# Danio rerio fgb, Fibrinogen beta chain

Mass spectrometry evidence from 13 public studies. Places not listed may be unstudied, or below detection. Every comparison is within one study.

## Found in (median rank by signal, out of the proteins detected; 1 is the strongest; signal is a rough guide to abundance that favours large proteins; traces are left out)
atrium — no. 290 of 5300 (1 study)
sperm — no. 300 of 4700 (1 study)
heart ventricle — no. 110 of 440 (1 study)
ventricle — no. 400 of 5000 (1 study)
eye — no. 230 of 1700 (2 studies, 120 to 340)
heart — no. 230 of 1200 (1 study)
liver — no. 570 of 3000 (2 studies, 120 to 1000)
heart atrium — no. 370 of 830 (1 study)
gastrointestinal tract — no. 590 of 1700 (1 study)
larval trunk — no. 1200 of 5700 (1 study)
testis — no. 730 of 1100 (1 study)

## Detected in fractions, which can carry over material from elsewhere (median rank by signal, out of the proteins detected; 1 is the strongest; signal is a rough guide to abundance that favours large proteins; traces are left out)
heart ventricle, decellularized extracellular matrix — no. 26 of 360 (1 study)
heart ventricle, half-decellularized extracellular matrix — no. 38 of 370 (1 study)
skeletal muscle, mitochondria — no. 280 of 1100 (1 study)

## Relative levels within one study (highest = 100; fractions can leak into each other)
fractions of heart ventricle: decellularized extracellular matrix 100, half-decellularized extracellular matrix 45, whole 11

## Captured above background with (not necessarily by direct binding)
fully decellularized vs native whole ventricles, in ventricles of adult zebrafish hearts: 7.5-fold (n=3)
half-decellularized vs native whole ventricles, in ventricles of adult zebrafish hearts: 4.2-fold (n=3)
AHA-labeled (12 h, day) vs unlabeled control, in BONCAT (DBCO-agarose click) pull-downs from whole zebrafish larvae: quantified only in AHA day (n=3)
AHA-labeled (12 h, night) vs unlabeled control, in BONCAT (DBCO-agarose click) pull-downs from whole zebrafish larvae: quantified only in AHA night (n=3)